## si:ch211-210c8.6 – Uncharacterized protein si:ch211-210c8.6, Danio rerio

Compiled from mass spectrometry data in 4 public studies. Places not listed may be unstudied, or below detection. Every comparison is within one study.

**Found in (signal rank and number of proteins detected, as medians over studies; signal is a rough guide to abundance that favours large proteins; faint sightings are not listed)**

• liver: rank 1300 of 5200 (1 study)
• PAC2 cells: rank 2100 of 6400 (1 study)
• sperm: rank 2200 of 4700 (1 study)
• larva: rank 3200 of 6000 (1 study)

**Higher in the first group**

• zebrafish PAC2 embryonic cell line cultured cells | day 28 (late stationary phase) vs day 4 (early exponential phase) | 2× (n=3)
• zebrafish PAC2 embryonic cell line cultured cells | day 18 (early stationary phase) vs day 7 (mid-exponential phase) | 1.9× (n=3)